**mars-1 Methionine--tRNA ligase, cytoplasmic, Caenorhabditis elegans**

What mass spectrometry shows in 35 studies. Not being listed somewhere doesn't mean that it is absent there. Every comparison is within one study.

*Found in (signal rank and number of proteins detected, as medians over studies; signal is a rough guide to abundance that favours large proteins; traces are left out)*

- gonad [#260 of 2500 (1 study)]
- whole animal [#360 of 4700 (4 studies, 250 to 420)]
- embryo [#270 of 1900 (1 study)]
- whole body [#540 of 4900 (10 studies, middle half 500 to 580)]
- young adult [#440 of 3000 (4 studies, 240 to 820)]
- whole organism [#570 of 4100 (6 studies, 300 to 1200)]
- germline [#250 of 720 (1 study)]
- intestine [#430 of 2100 (1 study)]
- dauer larva [#520 of 3100 (1 study)]
- larva [#580 of 3300 (1 study)]
- L4 larva [#660 of 3800 (2 studies, 480 to 840)]
- adult worm [#600 of 2100 (1 study)]
- gravid adult [#930 of 3400 (1 study)]
- whole worm [#920 of 1400 (1 study)]

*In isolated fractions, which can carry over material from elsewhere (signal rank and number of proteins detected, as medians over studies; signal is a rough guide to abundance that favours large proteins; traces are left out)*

- L4 larva, mitochondria [#310 of 5900 (1 study)]
- whole animal, insoluble fraction [#340 of 3900 (1 study)]
- whole animal, polysomes [#300 of 2900 (1 study)]
- whole-animal lysate, insoluble fraction [#330 of 2700 (1 study)]
- whole-animal lysate, soluble fraction [#830 of 4000 (1 study)]

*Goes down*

- added Sip1 vs no added chaperone — insoluble fraction of lysate from non-synchronized hsp-17 deletion Caenorhabditis elegans heated at 37 °C — 1.6-fold (n=4)

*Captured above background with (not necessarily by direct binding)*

- MEG-1::GFP pull-down vs untagged N2 control — anti-GFP pull-downs from embryos of Caenorhabditis elegans — 4.6-fold (n=2)